== PHB – Prohibitin in Felis catus [A8WA76] ==

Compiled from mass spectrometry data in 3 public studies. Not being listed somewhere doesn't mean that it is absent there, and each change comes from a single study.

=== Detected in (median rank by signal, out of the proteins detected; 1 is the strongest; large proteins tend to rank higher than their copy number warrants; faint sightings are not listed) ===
  brain — no. 160 of 1300 (1 study)
  heart — no. 140 of 530 (1 study)
  renal medulla — no. 300 of 2400 (1 study)
  renal cortex — no. 360 of 2600 (1 study)